Title: C4H1orf198 – Chromosome 4 C1orf198 homolog in Canis lupus

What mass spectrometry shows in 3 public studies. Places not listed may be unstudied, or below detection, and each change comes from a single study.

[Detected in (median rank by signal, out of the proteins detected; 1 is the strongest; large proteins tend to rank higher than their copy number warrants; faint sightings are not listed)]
endothelial colony-forming cells: no. 4500 of 7200 (1 study)

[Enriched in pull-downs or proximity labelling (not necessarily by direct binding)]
OSBP-TurboID vs wild-type cells without TurboID — streptavidin pull-downs from canine MDCK cells stably expressing OSBP-TurboID-HA vs streptavidin pull-downs from wild-type canine MDCK cells without TurboID — quantified only in DMSO (n=3)
claudin 10b pull-down vs GFP alone — anti-GFP pull-downs from MDCK-C7 cells expressing tagged human claudins or GFP — quantified only in Claudin 10b (n=4)